== 6-phosphogluconolactonase (H671_1g2647) in Cricetulus griseus [G3H4D3] ==

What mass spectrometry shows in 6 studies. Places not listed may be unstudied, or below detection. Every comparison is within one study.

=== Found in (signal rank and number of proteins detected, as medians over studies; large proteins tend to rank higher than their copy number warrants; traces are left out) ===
• CHO-K1 cells	no. 780 of 3700 (4 studies, 190 to 860)
• CHO-K1GS cells	no. 2900 of 4700 (1 study)

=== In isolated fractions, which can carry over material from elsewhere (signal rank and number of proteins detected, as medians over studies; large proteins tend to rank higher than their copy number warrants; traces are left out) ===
• CHO cells, culture medium	no. 170 of 1400 (1 study)
• CHO cells, subcellular fractions pooled	no. 1100 of 4600 (1 study)

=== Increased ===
• non-antibody-producing CHO-K1GS cells grown in shake-flask culture; stationary phase (168 h) vs exponential growth phase (96 h): 1.6-fold (n=4)